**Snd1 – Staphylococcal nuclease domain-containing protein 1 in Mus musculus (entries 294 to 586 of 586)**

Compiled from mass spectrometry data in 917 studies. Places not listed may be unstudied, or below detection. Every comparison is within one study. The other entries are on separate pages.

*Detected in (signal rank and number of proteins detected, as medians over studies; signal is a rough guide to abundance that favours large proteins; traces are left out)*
- olfactory bulb: #820 of 3600 (3 studies, 630 to 1000)
- hippocampus: #880 of 4200 (44 studies, middle half 600 to 1100)
- striatum: #980 of 5100 (9 studies, middle half 780 to 1200)
- astrocytes: #1100 of 6800 (2 studies, 590 to 1700)
- heart: #890 of 3900 (31 studies, middle half 560 to 1400)
- ventral tegmental area: #810 of 3200 (1 study)
- corpus callosum: #1000 of 5100 (2 studies, 950 to 1100)
- hippocampal CA pyramidal cell layer: #900 of 3800 (1 study)
- subcutaneous white adipose tissue: #1200 of 6100 (3 studies, 1000 to 1400)
- colon tuft cells: #430 of 830 (1 study)
- hypothalamus: #950 of 3900 (9 studies, middle half 920 to 1300)
- cornea: #520 of 1100 (1 study)
- oocytes: #700 of 2000 (7 studies, 580 to 1200)
- morula: #1000 of 4300 (2 studies, 710 to 1300)
- skeletal muscle: #940 of 3500 (14 studies, middle half 810 to 1200)
- right ventricle: #1100 of 4900 (3 studies, 610 to 1800)
- ear dermis: #740 of 2000 (1 study)
- brown adipose tissue: #1000 of 3800 (12 studies, middle half 830 to 1100)
- saliva: #880 of 2700 (1 study)
- brainstem: #1200 of 5000 (2 studies, 810 to 1600)
- dentate gyrus granule cell layer: #1100 of 3700 (1 study)
- quadriceps muscle: #990 of 3100 (3 studies, 810 to 1000)
- cerebellum: #1100 of 3600 (11 studies, middle half 670 to 1200)
- left ventricle: #1300 of 4800 (5 studies, 610 to 1800)
- soleus muscle: #1300 of 4800 (5 studies, 580 to 1600)
- back skin dermis: #800 of 1900 (1 study)
- muscle-tendon junction: #1100 of 3400 (1 study)
- extensor digitorum longus muscle: #1100 of 3400 (2 studies, 960 to 1200)
- retina: #1000 of 3100 (15 studies, middle half 720 to 1400)
- kidney cortex: #790 of 1700 (2 studies, 710 to 860)
- lung endothelial cells: #570 of 900 (1 study)
- full-grown oocytes: #1100 of 3200 (2 studies, 840 to 1400)
- tibialis anterior muscle: #880 of 2000 (3 studies, 750 to 950)
- middle cerebral artery: #650 of 1100 (1 study)
- small mesenteric artery: #650 of 1100 (1 study)
- round spermatids: #1500 of 6100 (2 studies, 980 to 2100)
- medial prefrontal cortex: #970 of 2400 (1 study)
- peripheral nerve: #1100 of 2900 (1 study)
- gastrocnemius muscle: #1100 of 3100 (6 studies, 890 to 1300)
- spinal cord: #1200 of 3300 (5 studies, 800 to 1400)
- tear fluid: #700 of 1100 (1 study)
- synovial fluid: #980 of 2000 (1 study)
- heart infarct border zone: #1200 of 2900 (1 study)
- pancreatic ductal adenocarcinoma xenograft (Homo sapiens with Mus musculus): #1200 of 2800 (1 study)
- nucleus accumbens: #1400 of 3600 (2 studies, 1100 to 1700)
- cortex: #1500 of 4200 (3 studies, 980 to 3500)
- metaphase II oocytes: #1000 of 1600 (1 study)
- 1-cell embryo: #1100 of 2000 (2 studies, 950 to 1300)
- motor cortex: #1200 of 2100 (1 study)
- flexor digitorum brevis muscle: #1100 of 1700 (1 study)
- cerebrospinal fluid: #1200 of 1800 (1 study)
- Purkinje cells: #1400 of 2600 (1 study)
- liver-recruited macrophages: #1900 of 4600 (1 study)
- triceps brachii muscle: #1300 of 2000 (1 study)
- 2-cell embryo: #1400 of 2200 (1 study)
- cerebral microvessels: #1500 of 2300 (1 study)
- oocytes and preimplantation embryos: #1700 of 2600 (1 study)
- hippocampal graft (Homo sapiens with Mus musculus): #4200 of 7600 (1 study)

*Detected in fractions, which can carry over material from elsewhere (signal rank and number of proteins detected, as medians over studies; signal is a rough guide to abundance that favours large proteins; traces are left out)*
- J774 macrophages, light membranes: #24 of 3100 (1 study)
- embryonic fibroblasts, chromatin gradient fraction 5: #12 of 570 (1 study)
- embryonic fibroblasts, chromatin gradient fraction 4: #31 of 1900 (1 study)
- embryonic fibroblasts, membranes: #64 of 3700 (1 study)
- liver, post-nuclear supernatant: #80 of 3800 (1 study)
- pancreas, soluble fraction: #95 of 4000 (1 study)
- macrophages, ribosomes: #68 of 1400 (1 study)
- iKras PDAC cells, RNA-bound proteins (OOPS interface): #85 of 2200 (1 study)
- primary myoblasts, cytoplasm: #120 of 3800 (1 study)
- intestinal organoids, mitochondria: #100 of 2700 (1 study)
- liver, extracellular matrix: #110 of 2800 (1 study)
- iKras PDAC cells, OOPS organic phase: #110 of 2600 (1 study)
- primary hepatocytes, insoluble fraction: #110 of 2200 (1 study)
- C2C12 cells, cytoplasm: #200 of 6900 (1 study)
- neocortex, 80S ribosomes: #120 of 2200 (1 study)
- heart left ventricle, soluble fraction: #160 of 3800 (1 study)
- liver, cytoplasm: #210 of 6600 (1 study)
- liver, extracellular vesicles: #100 of 1400 (1 study)
- liver, nuclear extract: #250 of 6500 (1 study)
- pancreas, extracellular matrix-enriched fraction: #110 of 1200 (1 study)
- embryonic fibroblasts, chromatin gradient fraction 2: #140 of 1900 (1 study)
- mesothelial cells, membranes: #260 of 6000 (1 study)
- bone marrow, membranes: #310 of 8500 (1 study)
- SCLC cells, extracellular vesicles: #160 of 2300 (1 study)
- mesothelial cells, cytosol: #230 of 4200 (1 study)
- retina, membranes: #240 of 4200 (1 study)
- cancer-associated fibroblasts, culture medium: #220 of 3400 (1 study)
- spleen, integral membranes: #180 of 2200 (1 study)
- brain, pericentric heterochromatin: #200 of 2800 (1 study)
- MH-S cells, extracellular vesicles: #260 of 4300 (1 study)
- embryonic fibroblasts, chromatin gradient fraction 3: #140 of 990 (1 study)
- liver, nucleus: #240 of 2800 (1 study)
- cerebral cortex, synaptic fraction: #190 of 1700 (1 study)
- embryonic fibroblasts, cytoplasm: #210 of 2000 (1 study)
- embryonic stem cells, nucleus: #350 of 5400 (2 studies, 200 to 500)
- neocortex, polysomes: #210 of 2000 (1 study)
- RAW264.7 cells, phagosomes: #260 of 2800 (1 study)
- liver, mitochondria: #220 of 2100 (6 studies, 64 to 580)
- bone marrow, cytoplasm: #430 of 7300 (1 study)
- GT1-7 cells, light organelle pellet: #310 of 3500 (1 study)
- B16-F10 cells, protein aggregates: #190 of 1400 (1 study)
- hepatic stellate cells, cytosol: #290 of 3100 (1 study)
- small intestine, extracellular vesicles: #160 of 900 (1 study)
- MIN6 cells, culture medium: #180 of 1100 (1 study)
- embryonic stem cells, cytosol: #320 of 3300 (1 study)
- dermal microvascular endothelial cells, extracellular vesicles: #320 of 3300 (1 study)
- kidney, extracted fraction: #270 of 2300 (1 study)
- brain, membranes: #360 of 3900 (3 studies, 220 to 930)
- MIN6 cells, extracellular vesicles: #180 of 1100 (1 study)
- embryonic tissues, ribosomes: #140 of 570 (1 study)
- RAW264.7 osteoclast-like cells, extracellular vesicles: #140 of 610 (1 study)
- Neuro-2a cells, soluble fraction: #200 of 1300 (1 study)
- frontal cortex, synaptosomes: #320 of 3000 (1 study)
- embryonic stem cells, nuclear extract: #340 of 3200 (2 studies, 130 to 540)
- embryonic stem cells, ribosome-associated proteins: #160 of 730 (1 study)
- hepatocytes, culture medium: #220 of 1400 (1 study)
- bone marrow neutrophils, neutrophil extracellular traps: #420 of 4600 (1 study)
- embryonic stem cells, ribosome pellet: #170 of 730 (1 study)
- astrocytes, culture medium: #370 of 3400 (1 study)
- testis, 80S ribosomes: #230 of 1300 (1 study)
- MC38 cells, culture medium: #270 of 1800 (1 study)
- hepatic stellate cells, membranes: #410 of 3900 (1 study)
- bone marrow-derived macrophages, culture medium: #230 of 1200 (1 study)
- heart, decellularized extracellular matrix: #350 of 2600 (1 study)
- GT1-7 cells, mitochondria: #400 of 3400 (1 study)
- bone marrow-derived dendritic cells, phagosomes: #330 of 2300 (1 study)
- small intestinal epithelial cells, membranes: #550 of 6400 (1 study)
- brain, nucleus: #380 of 3100 (1 study)
- brain endothelial cells, culture medium: #330 of 2000 (1 study)
- liver, pericentric heterochromatin: #340 of 2100 (1 study)
- small intestinal epithelial cells, cytosol: #530 of 4900 (1 study)
- 9091 pancreatic cancer cells, culture medium: #400 of 2700 (1 study)
- retina outer nuclear layer, outer nuclear layer: #440 of 3200 (1 study)
- liver, membranes: #460 of 3500 (1 study)
- pancreatic cancer cells, culture medium: #420 of 2800 (1 study)
- retina photoreceptor segments, photoreceptor segments: #430 of 3000 (1 study)
- bone marrow neutrophils, neutrophil extracellular traps (Mus musculus with SFTS virus): #510 of 4200 (1 study)
- lung, nuclear extract: #690 of 7400 (1 study)
- brown adipocytes, mitochondria: #460 of 3200 (1 study)
- cortical neurons, membranes: #360 of 1900 (1 study)
- 8661 pancreatic cancer cells, culture medium: #420 of 2600 (1 study)
- cerebral cortex, synaptoneurosomes: #760 of 8600 (1 study)
- blood serum, depleted of abundant proteins: #340 of 1700 (2 studies, 120 to 560)
- spinal cord, insoluble fraction: #520 of 3800 (1 study)
- epiblast stem cells, chromatin: #540 of 4000 (1 study)
- lung, extracellular vesicles: #530 of 3600 (1 study)
- brain endothelial cells, extracellular vesicles: #650 of 4900 (1 study)
- T-cell blasts, T-cell immunological synaptosomes: #540 of 3300 (1 study)
- primary hepatocytes, culture medium: #500 of 2900 (1 study)
- C2C12 myotubes, culture medium: #330 of 1200 (1 study)
- heart, membranes: #600 of 3800 (2 studies, 480 to 710)
- brain, synaptic vesicles: #550 of 3100 (1 study)
- MC3T3-E1 cells, matrix vesicles: #400 of 1600 (1 study)
- early differentiated embryonic stem cells, chromatin: #640 of 4200 (1 study)
- cerebral cortex, synaptosomes: #820 of 6400 (2 studies, 290 to 1300)
- pluripotent stem cells, chromatin: #780 of 5600 (1 study)
- stem cells, chromatin: #690 of 4300 (1 study)
- tail tendon, soluble fraction: #540 of 2600 (1 study)
- gonadal white adipocytes, culture medium: #960 of 6900 (1 study)
- cortical neuron soma, soma: #880 of 5800 (1 study)
- embryonic stem cells, mitotic chromosomes: #670 of 3100 (1 study)
- E0771 LM2 cells, plasma membrane: #700 of 3300 (1 study)
- hippocampus, synaptosomes: #780 of 3900 (6 studies, 310 to 1400)
- brain microvessels, microvascular fragments: #1200 of 9100 (1 study)
- C2C12 cells, nucleus: #980 of 5800 (1 study)
- T-cell blasts, exosomes: #720 of 3100 (1 study)
- kidney, nuclear extract: #1100 of 7200 (1 study)
- gastrocnemius muscle, soluble fraction: #890 of 4300 (1 study)
- hippocampus, P2 membrane fraction: #740 of 2900 (1 study)
- brain, mitochondria: #690 of 2400 (1 study)
- hippocampus, synaptic membranes: #770 of 2900 (1 study)
- striatum, synaptosomes: #950 of 4300 (2 studies, 220 to 1700)
- embryonic stem cells, chromatin: #880 of 3500 (2 studies, 680 to 1100)
- inferior colliculus, synaptosome-enriched P2 fraction: #1000 of 4700 (1 study)
- cortical cultures, culture medium (Mus musculus with Human alphaherpesvirus 1): #760 of 2600 (1 study)
- cerebellum, synaptic membranes: #820 of 3000 (1 study)
- prefrontal cortex, synaptic membranes: #840 of 3100 (1 study)
- cerebral cortex, cytosol: #1700 of 8200 (1 study)
- hippocampus, cytosol: #1800 of 7800 (1 study)

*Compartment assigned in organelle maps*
- endoplasmic reticulum-golgi intermediate compartment and cis-golgi (UniProt gives cytoplasm and nucleus): cortical neurons

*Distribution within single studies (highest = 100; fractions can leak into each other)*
- liver mitochondria 100, kidney mitochondria 8, brown adipose tissue mitochondria 2, heart mitochondria 2
- blastocyst 100, 1-cell embryo 34, metaphase II oocytes 31, germinal vesicle oocytes 24, down to 4-cell embryo 9
- liver 100, spleen 60, kidney 48, lung 47, down to heart 35
- liver 100, kidney 31, brain 22
- intestinal crypt (Paneth cell-enriched) 100, intestinal smooth muscle 48, intestinal villus 20
- thymus 100, spleen 86, lung 41, kidney 8
- tendon 100, muscle-tendon junction 60, skeletal muscle 46
- liver 100, kidney 35, brain 27
- liver 100, stomach 66, bone marrow 64, small intestine 53, down to heart 25
- sciatic nerve 100, dorsal root ganglion 76, paw skin 71, dorsal spinal cord 34
- fractions of 4T1 cells: large extracellular vesicles 100, blebbisomes 79, small extracellular vesicles 63, 2800 g pellet 40, down to motile vesicles 16

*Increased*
- angiotensin II infusion vs saline — aorta segments of adult male Ldlr-/- mice — 1.9x (n=48)
- high-fat diet vs regular chow diet, 3 months — aorta of Ldlr-deficient mice — 1.6x (n=4)
- high-fat diet vs regular chow diet, 6 months — aorta of Ldlr-deficient mice — 1.6x (n=4)
- LPS + IL-4 stimulation vs naive — primary B cells from mouse lymph nodes, activated in culture — 2.7x (n=3)
- activated vs naive — primary B cells from mouse lymph nodes — 2.6x (n=3)
- LPS and IL-4 (24 h) vs naive — CD19+ B cells sorted from lymph nodes of adult C57BL/6 mice — 2.3x (n=3)
- anti-CD40 (40 h) vs naive — B cells purified from lymph nodes of adult C57BL/6 mice — 1.6x (n=3)
- anti-CD40 + IL-4 (40 h) vs naive — B cells purified from lymph nodes of adult C57BL/6 mice — 2.2x (n=3)
- anti-IgM (40 h) vs naive — B cells purified from lymph nodes of adult C57BL/6 mice — 2.3x (n=3)
- anti-IgM + anti-CD40 (40 h) vs naive — B cells purified from lymph nodes of adult C57BL/6 mice — 2.3x (n=3); this study has 2 more such comparisons
- blastocyst vs full-grown oocyte — blastocysts from C57BL/6J female x PWK/PhJ male mice, cultured in vitro from 8-cell embryos vs full-grown oocytes of C57BL/6J female mice — 2.5x (n=2)
- sorafenib vs DMSO — C2C12 mouse myotubes — 1.6x (n=3)
- 24 h anti-CD3/CD28 activation vs resting, wild type — naive CD4 T cells sorted from lymph nodes of mice — 2.5x (n=3)
- CD3/CD28 stimulation for 48 h vs not stimulated, Foxk1 knockout — CD8+ T cells from wild-type mice — 1.5x (n=4)
- Citrobacter rodentium infection (14 days) vs uninfected, in epithelial Dhps-deleted mice — isolated colonic epithelial cells of mice — 1.7x (n=3)
- wild-type C. rodentium-attached cells (6 dpi) vs uninfected — EpCAM+ colonic epithelial cells sorted from distal colon of C57BL/6 mice — 1.4x (n=3)
- CRM12 C. rodentium-attached cells (6 dpi) vs uninfected — EpCAM+ colonic epithelial cells sorted from distal colon of C57BL/6 mice — 1.4x (n=3)
- heterozygous Chchd10 mutant knock-in vs wild type — heart tissue of mice — 1.5x (n=4)
- AAV wild-type Rbm20 vs PBS, in wild-type mice — hearts of mice — 1.3x (n=4)
- wild-type Citrobacter rodentium infection vs uninfected — intestinal epithelial cells isolated from the colon of mice — 1.4x (n=2)
- Coxiella burnetii infection vs uninfected — extracellular vesicles from J774 mouse macrophage cultures — 1.5x
- DEN-induced tumor vs saline-treated liver — mitochondria isolated from liver of adult C3H/HeJ mice — 1.7x (n=8)
- DEN-induced tumor vs nontumor tissue of DEN-treated mice — mitochondria isolated from liver of adult C3H/HeJ mice — 2.5x (n=9)
- MYC-driven hepatocellular carcinoma (MYC on) vs normal liver (MYC off) — liver of LAP-tTA/tetO-MYC mice — 2.1x (n=9)
- p62 T352A knock-in vs p62 wild type, both with hepatocyte Atg7 knockout — cytoplasmic fraction of livers from 3-month-old C57BL/6 mice — 2x
- IL-4 and IL-33 vs untreated — cultured primary mouse mast cells — 1.5x (n=4)
- IgE, IL-4 and IL-33 vs untreated — cultured primary mouse mast cells — 1.7x (n=4)
- 4F mini-oocytes (day 21) vs in vivo fully grown oocytes — oocyte-like cells (mini-oocytes) induced in culture from mouse embryonic stem cells vs fully grown oocytes collected from ovaries of mice — 2.1x (n=3)
- 8F mini-oocytes (day 21) vs in vivo fully grown oocytes — oocyte-like cells (mini-oocytes) induced in culture from mouse embryonic stem cells vs fully grown oocytes collected from ovaries of mice — 2.3x (n=3)
- 24 h activation with anti-CD3/CD28 vs resting, young mice — naive CD4+ T cells purified from spleens of mice — 2x (n=3)
- repeated LPS stimulation (LPS-tolerant) vs single LPS stimulation — serum-free culture medium (secretome) of mouse RAW264.7 macrophages — 2.2x (n=4)
- rd10 retinal degeneration vs wild type — retinas of young adult C57BL/6J mice raised in the dark until P28 then in cyclic light — 1.8x (n=6)
- Pkp2 conditional knockout vs control — right ventricle of mice — 1.4x (n=5)
- activated (CD11a-positive) vs control (CD11a-negative) CD4+ T cells, in wild-type mice — flow-sorted splenic CD4+ T cells from Plasmodium chabaudi-infected mice at day 6 of infection — 1.8x (n=3)
- activated (CD11a-positive) vs control (CD11a-negative) CD4+ T cells, in P2rx7 knockout mice — flow-sorted splenic CD4+ T cells from Plasmodium chabaudi-infected mice at day 6 of infection — 1.7x (n=3)
- glutamatergic neuron-specific Fbxo7 knockout vs wild type — synaptic membrane fraction from striatum of mice — 1.7x (n=3)
- high-fat diet vs control diet — subcutaneous white adipose tissue of adult male C57BL/6 mice — 1.5x (n=6)
- human aromatase overexpression (AROM+) vs wild type — testis of 11-month-old male mice — 1.6x (n=3)

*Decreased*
- low-quality vs standard-quality feeder layer, medium at 16 h — conditioned medium of lethally irradiated mouse 3T3-J2 fibroblast feeder cells — 2.2x (n=3)
- Compound 27 Elovl1 inhibitor (7 days) vs vehicle — membrane fraction of bone marrow cells from INR leukemic mice co-cultured with bone marrow endothelial cells — 2.5x (n=3)
- 4 weeks vs 1 week of age — brain of C57BL/6J mice — 1.5x (n=9)
- 12 weeks high-fat diet vs chow diet, in wild type — brown adipose tissue of mice — 1.6x (n=4)
- interferon gamma vs untreated — cultured Kras-driven mouse cancer cells (PMXS vector control line) — 1.4x (n=3)
- Ssbp1 knockout vs control — ultrapure mitochondria isolated from hearts of 17-week-old mice — 1.4x (n=5)
- day 4 neutrophils vs day 0 progenitors, control cells — neutrophils differentiated from mouse Hoxb8 cells for 4 days vs mouse Hoxb8 cell-derived progenitors, before differentiation — 1.6x (n=3)
- postnatal day 30 vs postnatal day 1, wild type — whole lenses of postnatal day 30 C57BL/6J mice vs whole lenses of postnatal day 1 C57BL/6J mice — 1.3x (n=3)
- liver-specific Lonp1 knockout vs wild type — liver of mice — 1.6x (n=3)
- hepatocyte-specific Atg7 knockout vs control — cytoplasmic fraction of livers from 3-month-old C57BL/6 mice — 1.9x
- day 21 vs day 7 of osteogenic differentiation — matrix vesicles isolated from extracellular matrix of MC3T3-E1 mouse osteoblast cultures — 2.7x (n=3)
- postnatal day 15 vs day 10 — oocytes isolated from mouse ovaries — 1.9x (n=6)

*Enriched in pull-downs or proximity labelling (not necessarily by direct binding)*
- UV cross-linked vs non-cross-linked, wild type — RNA-bound peptides from brain cells of 12-week-old wild-type and R6/2 Huntington's disease model mice — 73x (n=5)
- UV cross-linked vs non-cross-linked, R6/2 model — RNA-bound peptides from brain cells of 12-week-old wild-type and R6/2 Huntington's disease model mice — 80x (n=5)
- BirA*-Roquin-1 pull-down vs BirA* alone — streptavidin pull-downs of BirA*-fusion proximity labeling in mouse embryonic fibroblasts (MEFs) — 3.6x (n=4)
- UV-crosslinked vs non-crosslinked oligo-dT pull-down, normoxia — oligo-dT pull-downs of mRNA-bound proteins from mouse mIMCD-3 cells — 7.6x (n=4)
- UV-crosslinked vs non-crosslinked oligo-dT pull-down, hypoxia — oligo-dT pull-downs of mRNA-bound proteins from mouse mIMCD-3 cells — 8.8x (n=3)
- APEX2-CCNF biotinylation with biotin-phenol vs without biotin-phenol — streptavidin pull-downs from mouse N2a cells stably expressing myc-APEX2-CCNF — 3.9x (n=3)
- B2 SINE 3' fragment RNA pull-down vs biotin-only pull-down — sciatic nerve axoplasm of mice, pulled down with biotinylated RNA — 2.5x (n=3)

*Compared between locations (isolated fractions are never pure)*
- MoVes vs small EVs — extracellular vesicles from mouse 4T1 breast cancer cells — 3.4x lower (n=3)
- MoVes vs large EVs — extracellular vesicles from mouse 4T1 breast cancer cells — 7.2x lower (n=3)
- abscess interface vs cortex, 10 days post infection — Mus musculus — 14x higher (n=2)
- isolated brain endothelial cells vs full brain tissue — Mus musculus — 1.5x higher (n=4)
- GFP-positive interneurons vs GFP-negative cells, both from sham mice — Mus musculus — 1.8x lower (n=6)
- GFP-positive interneurons vs GFP-negative cells, both sham — Mus musculus — 1.7x lower (n=6)
- dorsal spinal cord vs dorsal root ganglia — Mus musculus — 2.2x lower (n=6)
- crypt region (Paneth cell-enriched) vs villi — laser-capture microdissected regions of mouse small intestine — 4.8x higher (n=3)
- crypt region (Paneth cell-enriched) vs smooth muscle — laser-capture microdissected regions of mouse small intestine — 2.2x higher (n=3)
- kidney vs liver — Mus musculus mitochondria — 12x lower (n=5)
- kidney vs liver — Mus musculus ribosomes — 2.7x lower (n=4)
- kidney vs brain — Mus musculus — 1.4x higher (n=2)
- kidney vs brain — Mus musculus — 1.3x higher (n=2)
- kidney vs liver, ZT4 — Mus musculus nuclear extract — 5.3x lower (n=3)
- kidney vs liver, ZT7 — Mus musculus nuclear extract — 5.6x lower (n=3)
- abscess vs cortex, 4 days post infection — Mus musculus — 3.5x higher (n=3)
- abscess vs cortex, 10 days post infection — Mus musculus — 11x higher (n=2)
- liver vs heart — Mus musculus mitochondria — 51x higher (n=5)
- liver vs kidney — Mus musculus — 2.1x higher (n=4)
- liver vs brain — Mus musculus — 4.5x higher (n=2)
- liver vs brain — Mus musculus — 3.7x higher (n=2)
- lung vs kidney — Mus musculus — 4.7x higher (n=3)
- lung vs liver — Mus musculus membranes — 2.1x lower (n=3)
- lung vs liver, ZT7 — Mus musculus nuclear extract — 5.4x lower (n=3)
- lung vs liver, ZT10 — Mus musculus nuclear extract — 3.2x lower (n=3)
- sorted mast cells vs total peritoneal exudate cells — Mus musculus — 1.7x lower (n=6)
- pDC vs cDC2 — Mus musculus — 1.7x higher (n=4)
- epithelial cell-enriched fraction vs whole jejunum tissue — Mus musculus — 1.7x lower (n=9)
- TIS vs parental cell lysate — Mus musculus T-cell blasts — 2.8x lower (n=3)
- exosomes vs parental cell lysate — Mus musculus T-cell blasts — 2.9x lower (n=3)
- TIS vs parental cell lysate — Mus musculus T-cell blasts — 1.8x lower (n=3)
- exosomes vs parental cell lysate — Mus musculus T-cell blasts — 3x lower (n=3)
- tendon vs central muscle — soleus muscle of mice, dissected into parts — 2.2x higher (n=4)

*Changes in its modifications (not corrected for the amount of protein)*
- S150 phosphorylation (Q78PY7): ruxolitinib and EPO vs EPO alone, wild-type JAK2 — mouse Ba/F3 pro-B cells expressing JAK2 — 1.8x lower (n=4)
- S426 phosphorylation (Q78PY7): 32 °C vs 37 °C, both in 350 mOsm/l medium — quiescent primary lung fibroblasts from mice, grown to confluence in culture — 1.5x lower (n=2)
- S834 phosphorylation (Q78PY7): insulin (100 nM, 10 min) vs no insulin, in dexamethasone-treated cells — mouse 3T3-L1 adipocytes differentiated in culture — quantified only in dex insulin (n=4)
- S836 phosphorylation (Q78PY7): human ULK1 re-expression vs vector control, both starved in HBSS — ULK1/ULK2 double knockout mouse embryonic fibroblasts — 2.4x higher (n=5)
- S909 phosphorylation (Q78PY7): ruxolitinib and EPO vs EPO alone, wild-type JAK2 — mouse Ba/F3 pro-B cells expressing JAK2 — 2.4x lower (n=4)
- S909 phosphorylation (Q78PY7): human ULK1 re-expression vs vector control, both starved in HBSS — ULK1/ULK2 double knockout mouse embryonic fibroblasts — 2.4x higher (n=5)
- S909 phosphorylation (Q78PY7): pilocarpine-induced status epilepticus vs mock treatment, both 4 h after, diazepam given to both — hippocampus of adult male C57BL/6N mice — 1.4x higher (n=4)
- S909 phosphorylation (Q78PY7): 32 °C vs 37 °C, both in 350 mOsm/l medium — quiescent primary lung fibroblasts from mice, grown to confluence in culture — 1.8x lower (n=2)
- T235 phosphorylation (Q78PY7): long-acting glucagon analogue vs vehicle, chow diet — liver of mice — 1.7x higher (n=4)
- T235 phosphorylation (Q78PY7): 32 °C vs 37 °C, both in 350 mOsm/l medium — quiescent primary lung fibroblasts from mice, grown to confluence in culture — 1.6x lower (n=2)
- Y109 phosphorylation (Q78PY7): full-length Fgfr2 overexpression vs GFP — mouse NMuMG mammary epithelial cells stably expressing the indicated construct — quantified only in Fgfr2-FL (n=4)
- Y109 phosphorylation (Q78PY7): Fgfr2 lacking exon 18 overexpression vs GFP — mouse NMuMG mammary epithelial cells stably expressing the indicated construct — quantified only in Fgfr2-dE18 (n=4)
- Y109 phosphorylation (Q78PY7): Fgfr2 lacking exon 18 fused to Bicc1 vs full-length Fgfr2 fused to Bicc1 — mouse NMuMG mammary epithelial cells stably expressing the indicated construct — 1.8x higher (n=3)
- Y908 phosphorylation (Q78PY7): chronic insulin vs untreated, both insulin-stimulated — mouse 3T3-L1 adipocytes differentiated in culture — 1.7x lower (n=4)